## Chaetomium thermophilum Coatomer subunit beta' (CTHT_0037490)

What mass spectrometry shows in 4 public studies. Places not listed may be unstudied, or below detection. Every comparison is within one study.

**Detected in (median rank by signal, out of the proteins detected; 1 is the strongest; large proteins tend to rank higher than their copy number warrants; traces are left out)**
• mycelium	rank 250 of 3700 (1 study)
• cultured cells	rank 970 of 5000 (1 study)

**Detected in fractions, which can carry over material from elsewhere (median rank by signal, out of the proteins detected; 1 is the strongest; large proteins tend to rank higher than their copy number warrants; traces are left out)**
• cultured cells, high-molecular-weight SEC fractions	rank 220 of 3000 (1 study)

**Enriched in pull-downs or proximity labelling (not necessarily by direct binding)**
• anti-FLAG pull-downs from Chaetomium thermophilum membranes; SND3-TwinStrep/CCDC47-FLAG pull-down vs wild-type control pull-down: 2.3x (n=4)